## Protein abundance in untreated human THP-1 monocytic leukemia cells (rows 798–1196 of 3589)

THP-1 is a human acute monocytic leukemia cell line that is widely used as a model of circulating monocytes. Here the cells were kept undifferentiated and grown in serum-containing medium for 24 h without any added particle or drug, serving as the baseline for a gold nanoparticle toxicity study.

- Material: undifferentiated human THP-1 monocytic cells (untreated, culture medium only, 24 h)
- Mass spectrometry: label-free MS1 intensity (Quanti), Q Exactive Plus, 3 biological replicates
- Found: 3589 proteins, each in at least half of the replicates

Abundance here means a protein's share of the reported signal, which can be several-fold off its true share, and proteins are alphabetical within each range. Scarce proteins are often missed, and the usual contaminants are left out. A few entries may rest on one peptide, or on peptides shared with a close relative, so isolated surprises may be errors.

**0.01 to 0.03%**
- AARS2
- ACAD9
- ACP1
- ACSL1
- ACSL4
- ACTR1A
- ADH5
- ADPGK
- AHSA1
- AIFM1
- AIMP2
- AIP
- AK1/AK5
- AKR1B15/AKR1B1
- ALDH1B1
- ALDH1L2/ALDH1L1
- ANAPC1
- AP1B1
- AP1M1
- AP2A1
- AP2B1
- AP2M1
- APEH
- APMAP
- APPL1
- ARF4
- ARHGAP17
- ARHGAP45
- ARL6IP5
- ARL8B
- ARMC8
- ASMTL
- ATP2A2/ATP2A1
- ATP5F1D
- ATP5ME
- ATP5PF
- ATP6V1C1
- ATXN2L
- BCAP31
- BCAT1
- BID
- BLVRA
- BOP1
- BTF3
- BTF3L4
- C9JRZ6, Coiled-coil-helix-coiled-coil-helix domain-containing protein 3, mitochondrial
- CAPZA2
- CARD9/CARD11
- CARS1
- CASP1
- CBFB
- CBR1
- CBS
- CCDC88B
- CD44
- CDK1
- CDK6
- CDV3
- CHCHD2/CHCHD2P9
- CHD4/NOS1AP/CHD3
- CHID1
- CHMP4A
- CI142_HUMAN, Uncharacterized protein C9orf142
- CIRBP
- CKB
- CLEC11A
- CNOT1
- CNTRL
- COASY
- COPE
- COPS4
- COPZ1
- COX6B1
- COX6C
- CPM
- CPSF1
- CPSF6
- CPT1A
- CRTAP
- CTSC
- CTSG
- CUL2
- CUTA
- CYB5B
- DAD1
- DAZAP1
- DCK
- DEF6
- DKC1
- DLST
- DNAJA2
- DNAJB11
- DNAJC7
- DNAJC8
- DNMT1
- DUT
- DYNC1LI1
- E5RFZ4, Proline synthase co-transcribed bacterial homolog protein
- E9PFD4, Basic leucine zipper and W2 domain-containing protein 2
- EBNA1BP2
- EDF1
- EEA1
- EHD4
- EIF2A
- EIF2B2
- EIF3E
- EIF3L
- EIF4B
- EIF5B
- EIF6
- ELOC
- ENSA/ARPP19
- EPHX1
- ERMP1
- F105A_HUMAN, Protein FAM105A
- F5H1S9, tRNA pseudouridine synthase
- F8VYH7, WASH complex subunit 7
- FAF1
- FAM107B
- FARSA
- FBP1/FBP2
- FCGRT
- FDFT1
- FKBP3
- FKBP4
- FKBP5
- FLII
- G3BP2
- GATM
- GBE1
- GFM1
- GFPT1/GFPT2
- GFUS
- GGT1/GGT2P/GGT3P/…
- GLIPR2
- GNA13/GNA12
- GNB1
- GNL3
- GNS
- GPD2
- GRHPR
- GRPEL1
- GSPT1/GSPT2
- GSS
- GSTK1
- GSTO1
- H0Y503, Basic leucine zipper and W2 domain-containing protein 1
- H0Y8U3, Superkiller viralicidic activity 2-like 2
- H3C15
- H6PD
- HAT1
- HCFC1
- HEATR1
- HEBP2
- HEXA
- HINT1
- HNRNPA0
- HNRNPF
- HSD17B10
- HTT
- IDH3A
- IMPA1
- INPPL1
- IPO4
- IPO5
- IPO9
- IRF8
- ITGA5
- ITGB1
- ITPR1/ITPR2/ITPR3
- J3KT51, Hematological and neurological expressed 1 protein
- K7ENL9, Regulator of MON1-CCZ1
- KCNAB2
- KCTD12/KCTD16/KCTD8
- KTN1
- LAIR1/LAIR2
- LAMP1
- LAMP2
- LAMTOR1
- LETM1
- LRPAP1
- LSM3
- LYN
- M0QYN0, UPF0556 protein C19orf10
- MAGOHB/MAGOH
- MAPK1
- MARS1
- MAT2B
- MLEC
- MOGS
- MRE11
- MT-CO2
- MTCH2
- MTHFD1L
- MTHFD2
- MYBBP1A
- NAA15
- NANS
- NAP1L4
- NAT10
- NCBP1
- NDUFA13
- NDUFAB1
- NDUFB10
- NDUFS2
- NDUFS3
- NENF
- NHERF1
- NIT2
- NLN
- NMT1/NMT2
- NOLC1
- NQO1
- NUP133
- NUP155
- NUP50
- NUP98
- NUTF2
- OCIAD1
- OGDH/OGDHL
- OPA1
- OS9
- P2RX4/RNF8
- PAAF1
- PAFAH1B2
- PARVG
- PCK2/PCK1
- PCMT1
- PCNP
- PCYOX1
- PDAP1
- PDCD5
- PDCD6
- PDHA1/PDHA2
- PDS5A
- PDXK
- PECAM1
- PFDN6
- PFKP
- PGRMC2
- PIK3R1/PIK3R2
- PKN1/SMG1
- PLD3
- PLOD1
- PLS1
- PLXNB2
- PNN
- POLDIP3
- POLR2B
- POP1
- POR
- PPID
- PPIE
- PPIF/FCRLB
- PPM1G
- PPP2R2A/PPP2R2C/PPP2R2D/…
- PPP3CA/PPP3CB/PPP3CC
- PRKCD/PRKCQ
- PRMT5
- PRPF3
- PRPF4
- PRPF6
- PSAP
- PSMB3
- PSMB6
- PSMD13
- PSMD14
- PSMD8
- PSME3
- PTK2B
- PTPN11
- PTPN7
- PTPRF/PTPRD/PTPRS
- RAB10
- RAB2A
- RAB35/RAB33B/VWF
- RAB3GAP1
- RAB3GAP2
- RAB5C
- RAD21/RAD21L1
- RAD23B
- RAD50
- RALY
- RANBP2/RGPD1/RGPD2
- RAP1GDS1
- RAVER1
- RBBP7
- RBCK1
- RBM3
- RBM39/RBM23
- RCC1
- RCSD1
- RNASE2
- RNASEH2A
- RNASEH2B
- RNASEH2C
- RPA1
- RPE
- RPL19
- RPL24
- RPL28
- RPL30
- RPL34
- RPS23
- RPS24
- RPS27
- RRM1
- RTN3
- RUFY1
- S100A8
- S100A9
- SACM1L
- SAE1
- SART3
- SATB1
- SCAF11
- SCRIB/LRRC1
- SEC13/AOC2/AOC3
- SEC31A/CIT
- SEC31B/VAT1
- SEPTIN9
- SERPINB10
- SERPINB8
- SFXN1
- SFXN3
- SH3BP1/BARGIN
- SKP1
- SLC16A3
- SLC1A5
- SLC25A24
- SLC2A1/SLC2A14/SLC2A3
- SLC44A1
- SLMAP
- SMC1A/IL1RL2
- SMC3
- SMC4
- SMCHD1/HNRNPLL
- SNAP23
- SNRNP40
- SNRPD1
- SNRPE
- SNX5
- SOD2
- SPI1
- SRI
- SRM
- SRPRB
- SRPR_HUMAN, Signal recognition particle receptor subunit alpha
- SRSF5
- SRSF6
- SRSF9
- SSR1
- SSR4
- STK10
- STOML2
- STRAP
- SUCLG1
- SULT1A1/SULT1A2
- SUMF2
- SUN2
- SUPT6H
- TBCD
- TCERG1
- TECR
- TFRC
- THOP1
- TIMM13
- TIMM44
- TIPRL
- TMCO1
- TMED2
- TMOD3
- TOMM34
- TOMM70
- TSN
- TTC1
- TUBG1/TUBG2
- TWF2
- TXNDC5
- TXNRD1
- U2AF1/U2AF1L4
- UBA6
- UBA7
- UBAP2L
- UBE2D2/UBE2D3/UBE2D1/…
- UBE2M
- UBE2V1
- UBE2V2
- UFL1
- UQCRB
- UQCRH
- USP39
- USP5
- VAPA
- VPS29
- VRK1
- VTA1
- WAS
- ZC3HAV1